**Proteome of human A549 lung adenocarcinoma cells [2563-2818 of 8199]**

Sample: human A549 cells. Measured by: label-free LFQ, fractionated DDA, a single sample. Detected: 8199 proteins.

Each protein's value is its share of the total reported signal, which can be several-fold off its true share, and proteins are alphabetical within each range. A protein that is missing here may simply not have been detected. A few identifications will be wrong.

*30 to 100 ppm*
gene	accession	protein_name
AAGAB	Q6PD74	Alpha- and gamma-adaptin-binding protein p34
ABR	Q12979	Active breakpoint cluster region-related protein
ACBD5	Q5T8D3	Acyl-CoA-binding domain-containing protein 5
ACOX1	Q15067	Peroxisomal acyl-coenzyme A oxidase 1
ACSL1	P33121	Long-chain-fatty-acid--CoA ligase 1
ADRM1	Q16186	Proteasomal ubiquitin receptor ADRM1
AIFM2	Q9BRQ8	Ferroptosis suppressor protein 1
AKAP1	Q92667	A-kinase anchor protein 1, mitochondrial
AKAP8	O43823	A-kinase anchor protein 8
AKT2	A0A0U4CQG9	non-specific serine/threonine protein kinase
ALDH5A1	P51649	Succinate-semialdehyde dehydrogenase, mitochondrial
AMPD2	Q01433	AMP deaminase 2
ANKRD28	O15084	Serine/threonine-protein phosphatase 6 regulatory ankyrin repeat subunit A
APPL1	Q9UKG1	DCC-interacting protein 13-alpha
ARFGAP2	Q8N6H7	ADP-ribosylation factor GTPase-activating protein 2
ASH2L	Q9UBL3	Set1/Ash2 histone methyltransferase complex subunit ASH2
ASMTL	O95671	Probable bifunctional dTTP/UTP pyrophosphatase/methyltransferase protein
ATAD2	Q6PL18	ATPase family AAA domain-containing protein 2
ATP6V0A1	Q93050	V-type proton ATPase 116 kDa subunit a 1
ATP6V1H	Q9UI12	V-type proton ATPase subunit H
B7Z6D1	B7Z6D1	DNA-directed RNA polymerase II subunit RPB3
BACC1	Q8IXM2	BPTF-associated chromatin complex component 1
BCAS1	O75363	Breast carcinoma-amplified sequence 1
BCKDHA	P12694	2-oxoisovalerate dehydrogenase subunit alpha, mitochondrial
BICD2	Q8TD16	Protein bicaudal D homolog 2
BIN1	O00499	Myc box-dependent-interacting protein 1
BPTF	E9PE19	Bromodomain PHD finger transcription factor
BRCC3	P46736	Lys-63-specific deubiquitinase BRCC36
C11orf68	Q9H3H3	UPF0696 protein C11orf68
CAMK2G	Q5SWX3	calcium/calmodulin-dependent protein kinase
CASP8	B5BU46	Caspase-8
CAVIN3	Q969G5	Caveolae-associated protein 3
CC2D1A	Q6P1N0	Coiled-coil and C2 domain-containing protein 1A
CCDC51	Q96ER9	Mitochondrial potassium channel
CCDC93	Q567U6	Coiled-coil domain-containing protein 93
CDS2	O95674	Phosphatidate cytidylyltransferase 2
CERT1	Q9Y5P4	Ceramide transfer protein
CHCHD4	Q8N4Q1	Mitochondrial intermembrane space import and assembly protein 40
CHMP5	Q9NZZ3	Charged multivesicular body protein 5
CKS1B	P61024	Cyclin-dependent kinases regulatory subunit 1
CLMN	Q96JQ2	Calmin
CLPP	Q16740	ATP-dependent Clp protease proteolytic subunit, mitochondrial
CMBL	Q96DG6	Carboxymethylenebutenolidase homolog
CNOT3	O75175	CCR4-NOT transcription complex subunit 3
COX20	Q5RI15	Cytochrome c oxidase assembly protein COX20, mitochondrial
CPT2	P23786	Carnitine O-palmitoyltransferase 2, mitochondrial
CTDP1	Q9Y5B0	RNA polymerase II subunit A C-terminal domain phosphatase
CTPS2	Q9NRF8	CTP synthase 2
CTSL	P07711	Procathepsin L
CWF19L1	Q69YN2	CWF19-like protein 1
CYP4F11	Q9HBI6	Cytochrome P450 4F11
DCAF7	P61962	DDB1- and CUL4-associated factor 7
DCBLD2	Q96PD2	Discoidin, CUB and LCCL domain-containing protein 2
DCPS	Q96C86	m7GpppX diphosphatase
DCUN1D1	Q96GG9	DCN1-like protein 1
DDX51	Q8N8A6	ATP-dependent RNA helicase DDX51
DERA	Q9Y315	Deoxyribose-phosphate aldolase
DERL1	Q9BUN8	Derlin-1
DHCR24	Q15392	Delta(24)-sterol reductase
DHCR7	Q9UBM7	7-dehydrocholesterol reductase
DIMT1	Q9UNQ2	Dimethyladenosine transferase
DIP2B	Q9P265	Disco-interacting protein 2 homolog B
DNAJB12	Q9NXW2	DnaJ homolog subfamily B member 12
DNAJC10	Q8IXB1	DnaJ homolog subfamily C member 10
DNAJC3	Q13217	DnaJ homolog subfamily C member 3
DOCK10	Q96BY6	Dedicator of cytokinesis protein 10
EEFSEC	P57772	Selenocysteine-specific elongation factor
EGLN1	Q9GZT9	Egl nine homolog 1
EIF2B2	P49770	Translation initiation factor eIF2B subunit beta
EIF2D	P41214	Eukaryotic translation initiation factor 2D
EIF4EBP1	Q13541	Eukaryotic translation initiation factor 4E-binding protein 1
EIPR1	Q53HC9	EARP and GARP complex-interacting protein 1
ELMO2	Q96JJ3	Engulfment and cell motility protein 2
ELP3	Q9H9T3	Elongator complex protein 3
ESF1	Q9H501	ESF1 homolog
FADS1	A0A0A0MR51	Acyl-CoA (8-3)-desaturase
FAM162A	Q96A26	Protein FAM162A
FBXO22	Q8NEZ5	F-box only protein 22
FIP1L1	Q6UN15	Pre-mRNA 3'-end-processing factor FIP1
FKBP8	M0R2K9	Peptidyl-prolyl cis-trans isomerase
FLAD1	Q8NFF5	FAD synthase
GAK	O14976	Cyclin-G-associated kinase
GLDC	P23378	Glycine dehydrogenase (decarboxylating), mitochondrial
GOSR1	O95249	Golgi SNAP receptor complex member 1
GPX8	E7ETY7	Glutathione peroxidase
GSDMD	P57764	Gasdermin-D
GSK3B	P49841	Glycogen synthase kinase-3 beta
GTF2E2	P29084	Transcription initiation factor IIE subunit beta
HERC2	O95714	E3 ubiquitin-protein ligase HERC2
HGD	Q93099	Homogentisate 1,2-dioxygenase
HGH1	Q9BTY7	Protein HGH1 homolog
HMBS	P08397	Porphobilinogen deaminase
HS1BP3	Q53T59	HCLS1-binding protein 3
IDI1	Q13907	Isopentenyl-diphosphate Delta-isomerase 1
IMP3	Q9NV31	U3 small nucleolar ribonucleoprotein protein IMP3
IMP4	Q96G21	U3 small nucleolar ribonucleoprotein protein IMP4
KPNA6	O60684	Importin subunit alpha-7
LEMD3	Q9Y2U8	Inner nuclear membrane protein Man1
LEO1	Q8WVC0	RNA polymerase-associated protein LEO1
LLPH	Q9BRT6	Protein LLP homolog
LRSAM1	Q6UWE0	E3 ubiquitin-protein ligase LRSAM1
LSM8	O95777	U6 snRNA-associated Sm-like protein LSm8
MAP1LC3B/MAP1LC3B2	Q9GZQ8	Microtubule-associated protein 1 light chain 3 beta
MAP2K6	P52564	Dual specificity mitogen-activated protein kinase kinase 6
MAP9	Q49MG5	Microtubule-associated protein 9
MAPRE2	Q15555	Microtubule-associated protein RP/EB family member 2
MARK2	Q7KZI7	Serine/threonine-protein kinase MARK2
METTL16	Q86W50	RNA N(6)-adenosine-methyltransferase METTL16
MPDZ	O75970	Multiple PDZ domain protein
MRPL11	Q9Y3B7	Large ribosomal subunit protein uL11m
MRPL48	Q96GC5	Large ribosomal subunit protein mL48
MRPL58	Q14197	Large ribosomal subunit protein mL62
MRPS28	Q9Y2Q9	Small ribosomal subunit protein bS1m
MRPS6	P82932	Small ribosomal subunit protein bS6m
MSI2	Q96DH6	RNA-binding protein Musashi homolog 2
MYO9B	Q13459	Unconventional myosin-IXb
NCOR1	O75376	Nuclear receptor corepressor 1
NDUFAB1	O14561	Acyl carrier protein, mitochondrial
NDUFB3	O43676	NADH dehydrogenase [ubiquinone] 1 beta subcomplex subunit 3
NDUFB5	O43674	NADH dehydrogenase [ubiquinone] 1 beta subcomplex subunit 5, mitochondrial
NDUFB8	O95169	NADH dehydrogenase [ubiquinone] 1 beta subcomplex subunit 8, mitochondrial
NDUFS8	O00217	NADH dehydrogenase [ubiquinone] iron-sulfur protein 8, mitochondrial
NEDD4	A0A024R5S9	
NELFB	Q8WX92	Negative elongation factor B
NELFCD	Q8IXH7	Negative elongation factor C/D
NFKB1	P19838	Nuclear factor NF-kappa-B p105 subunit
NOP16	Q9Y3C1	Nucleolar protein 16
NPC2	P61916	NPC intracellular cholesterol transporter 2
NR0B1	P51843	Nuclear receptor subfamily 0 group B member 1
NSA2	O95478	Ribosome biogenesis protein NSA2 homolog
NSUN5	Q96P11	28S rRNA (cytosine-C(5))-methyltransferase
NT5C	Q8TCD5	5'(3')-deoxyribonucleotidase, cytosolic type
NUDT19	A8MXV4	Acyl-coenzyme A diphosphatase NUDT19
NUDT9	Q9BW91	ADP-ribose pyrophosphatase, mitochondrial
NUP58	Q9BVL2	Nucleoporin p58/p45
NXN	Q6DKJ4	Nucleoredoxin
OSBPL8	Q9BZF1	Oxysterol-binding protein-related protein 8
OSGEP	Q9NPF4	tRNA N6-adenosine threonylcarbamoyltransferase
OXA1L	Q15070	Mitochondrial inner membrane protein OXA1L
PAFAH1B2	P68402	Platelet-activating factor acetylhydrolase IB subunit alpha2
PDE4D	Q08499	3',5'-cyclic-AMP phosphodiesterase 4D
PHF6	Q8IWS0	PHD finger protein 6
PHIP	Q8WWQ0	PH-interacting protein
PHKA1	P46020	Phosphorylase b kinase regulatory subunit alpha, skeletal muscle isoform
PI4K2A	Q9BTU6	Phosphatidylinositol 4-kinase type 2-alpha
PI4KA	P42356	Phosphatidylinositol 4-kinase alpha
PIGS	Q96S52	GPI-anchor transamidase component PIGS
PIK3C2A	O00443	Phosphatidylinositol 4-phosphate 3-kinase C2 domain-containing subunit alpha
PIK3R4	Q99570	Phosphoinositide 3-kinase regulatory subunit 4
PM20D2	Q8IYS1	Xaa-Arg dipeptidase
PNKP	Q96T60	Bifunctional polynucleotide phosphatase/kinase
POF1B	Q8WVV4	Protein POF1B
POGZ	Q7Z3K3	Pogo transposable element with ZNF domain
POLA2	Q14181	DNA polymerase alpha subunit B
POLE3	Q9NRF9	DNA polymerase epsilon subunit 3
POLR1B	Q9H9Y6	DNA-directed RNA polymerase I subunit RPA2
PPCS	Q9HAB8	Phosphopantothenate--cysteine ligase
PPIH	O43447	Peptidyl-prolyl cis-trans isomerase H
PPIL4	Q8WUA2	Peptidyl-prolyl cis-trans isomerase-like 4
PPL	O60437	Periplakin
PPM1B	O75688	Protein phosphatase 1B
PPP1R13L	Q8WUF5	RelA-associated inhibitor
PPP2R5E	Q16537	Serine/threonine-protein phosphatase 2A 56 kDa regulatory subunit epsilon isoform
PPP4R1	Q8TF05	Serine/threonine-protein phosphatase 4 regulatory subunit 1
PPP6R1	Q9UPN7	Serine/threonine-protein phosphatase 6 regulatory subunit 1
PRIM2	P49643	DNA primase large subunit
PRMT3	O60678	Protein arginine N-methyltransferase 3
PROCR	Q9UNN8	Endothelial protein C receptor
PTRH2	Q9Y3E5	Peptidyl-tRNA hydrolase 2, mitochondrial
PUM2	Q8TB72	Pumilio homolog 2
PUS1	G8JLB3	tRNA pseudouridine synthase
PYCR2	Q96C36	Pyrroline-5-carboxylate reductase 2
RAB11FIP1	Q6WKZ4	Rab11 family-interacting protein 1
RABL6	Q3YEC7	Rab-like protein 6
RAI1	Q7Z5J4	Retinoic acid-induced protein 1
RBM12B	Q8IXT5	RNA-binding protein 12B
RBM26	A0A087X0H9	RNA-binding protein 26
RBM34	P42696	RNA-binding protein 34
RCL1	Q9Y2P8	RNA 3'-terminal phosphate cyclase-like protein
RELCH	Q9P260	RAB11-binding protein RELCH
RFK	Q969G6	Riboflavin kinase
RHOT1	H7BXZ6	Mitochondrial Rho GTPase
RNMT	O43148	mRNA cap guanine-N(7) methyltransferase
RPE	Q96AT9	Ribulose-phosphate 3-epimerase
RPS6KA1	Q15418	Ribosomal protein S6 kinase alpha-1
RSF1	Q96T23	Remodeling and spacing factor 1
RTF1	Q92541	RNA polymerase-associated protein RTF1 homolog
RTN1	Q16799	Reticulon-1
SAR1B	Q9Y6B6	Small COPII coat GTPase SAR1B
SCAF11	Q99590	Protein SCAF11
SCAMP1	O15126	Secretory carrier-associated membrane protein 1
SCRN2	Q96FV2	Secernin-2
SEC11A	P67812	Signal peptidase complex catalytic subunit SEC11A
SEC24A	O95486	Protein transport protein Sec24A
SETX	Q7Z333	Probable helicase senataxin
SH2D4A	Q9H788	SH2 domain-containing protein 4A
SLC16A1	P53985	Monocarboxylate transporter 1
SLC25A12	O75746	Electrogenic aspartate/glutamate antiporter SLC25A12, mitochondrial
SLC25A22	Q9H936	Mitochondrial glutamate carrier 1
SLC27A4	Q6P1M0	Long-chain fatty acid transport protein 4
SLC35F6	Q8N357	Solute carrier family 35 member F6
SMARCA4	P51532	SWI/SNF-related matrix-associated actin-dependent regulator of chromatin subfamily A member 4
SMG1	Q96Q15	Serine/threonine-protein kinase SMG1
SMPD4	B4E0T5	
SNTB2	Q13425	Beta-2-syntrophin
SNX9	Q9Y5X1	Sorting nexin-9
SPAG7	O75391	Sperm-associated antigen 7
SPCS3	P61009	Signal peptidase complex subunit 3
SRA1	Q9HD15	Steroid receptor RNA activator 1
SRGAP2	O75044	SLIT-ROBO Rho GTPase-activating protein 2
STAM2	O75886	Signal transducing adapter molecule 2
STAU2	Q9NUL3	Double-stranded RNA-binding protein Staufen homolog 2
STK24	Q9Y6E0	Serine/threonine-protein kinase 24
STRA6	Q9BX79	Receptor for retinol uptake STRA6
STX5	Q13190	Syntaxin-5
STX7	O15400	Syntaxin-7
STXBP1	P61764	Syntaxin-binding protein 1
SURF6	O75683	Surfeit locus protein 6
TAOK1	Q7L7X3	Serine/threonine-protein kinase TAO1
TASOR	Q9UK61	Protein TASOR
TAX1BP3	O14907	Tax1-binding protein 3
TELO2	Q9Y4R8	Telomere length regulation protein TEL2 homolog
TESC	Q96BS2	Calcineurin B homologous protein 3
TEX264	Q9Y6I9	Testis-expressed protein 264
THADA	Q6YHU6	tRNA (32-2'-O)-methyltransferase regulator THADA
THUMPD3	Q9BV44	tRNA (guanine(6)-N(2))-methyltransferase THUMP3
TK1	P04183	Thymidine kinase, cytosolic
TMEM263	Q8WUH6	Transmembrane protein 263
TMX2	Q9Y320	Thioredoxin-related transmembrane protein 2
TOMM20	Q15388	Mitochondrial import receptor subunit TOM20 homolog
TRAF2	Q12933	TNF receptor-associated factor 2
TRIOBP	Q9H2D6	TRIO and F-actin-binding protein
TRIR	Q9BQ61	Telomerase RNA component interacting RNase
TSC1	A0A1V1FGH6	Hamartin
TSPO	P30536	Translocator protein
TSPYL5	Q86VY4	Testis-specific Y-encoded-like protein 5
TTC19	Q6DKK2	Tetratricopeptide repeat protein 19, mitochondrial
TUBGCP3	Q96CW5	Gamma-tubulin complex component 3
TXNDC9	O14530	Thioredoxin domain-containing protein 9
TYMS	P04818	Thymidylate synthase
UBAP2	Q5T6F2	Ubiquitin-associated protein 2
UBE2T	Q9NPD8	Ubiquitin-conjugating enzyme E2 T
UBE3A	Q05086	Ubiquitin-protein ligase E3A
UBE4A	Q14139	Ubiquitin conjugation factor E4 A
UCK2	Q9BZX2	Uridine-cytidine kinase 2
USP11	P51784	Ubiquitin carboxyl-terminal hydrolase 11
UTP6	Q9NYH9	U3 small nucleolar RNA-associated protein 6 homolog
VAC14	Q08AM6	Protein VAC14 homolog
VMP1	Q96GC9	Vacuole membrane protein 1
VPS28	Q9UK41	Vacuolar protein sorting-associated protein 28 homolog
VPS33B	Q9H267	Vacuolar protein sorting-associated protein 33B
VPS35L	Q7Z3J2	VPS35 endosomal protein-sorting factor-like
YTHDC2	Q9H6S0	3'-5' RNA helicase YTHDC2
ZCCHC8	Q6NZY4	Zinc finger CCHC domain-containing protein 8
ZRANB2	O95218	Zinc finger Ran-binding domain-containing protein 2
ZZEF1	O43149	Zinc finger ZZ-type and EF-hand domain-containing protein 1